Rattus norvegicus Aldo-keto reductase family 1, member C13 (Akr1c13)

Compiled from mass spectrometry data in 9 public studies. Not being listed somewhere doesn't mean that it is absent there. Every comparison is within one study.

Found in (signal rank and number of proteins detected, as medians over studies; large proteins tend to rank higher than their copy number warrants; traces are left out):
- liver | rank 330 of 3700 (5 studies, 290 to 2100)
- colon | rank 270 of 1800 (1 study)
- kidney | rank 560 of 5100 (3 studies, 430 to 630)
- kidney tubules | rank 920 of 5900 (1 study)
- glomerulus | rank 2300 of 6200 (1 study)
- NR8383 cells | rank 4000 of 6000 (1 study)

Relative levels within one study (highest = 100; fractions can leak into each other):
- kidney 100

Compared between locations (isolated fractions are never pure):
- brain vs liver, in Rattus norvegicus: quantified only in liver (n=3)
- tubules vs glomeruli, after ex vivo perifusion, in Rattus norvegicus: 5.1-fold higher (n=3)
- lung vs kidney, in Rattus norvegicus: quantified only in kidney (n=4)
- testis vs kidney, in Rattus norvegicus: quantified only in kidney (n=4)